# Chlorocebus sabaeus SMC4, Structural maintenance of chromosomes protein [A0A0D9RIJ4]

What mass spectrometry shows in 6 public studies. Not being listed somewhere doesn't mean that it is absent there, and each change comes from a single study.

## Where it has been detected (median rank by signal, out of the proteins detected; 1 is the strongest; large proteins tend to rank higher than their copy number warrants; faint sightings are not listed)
  Vero E6 cells (Chlorocebus sabaeus with Severe acute respiratory syndrome coronavirus 2) | rank 440 of 4300 (5 studies, 390 to 1100)
  Vero E6 cells | rank 700 of 5100 (2 studies, 400 to 1000)
  COS-7 cells | rank 1300 of 7900 (1 study)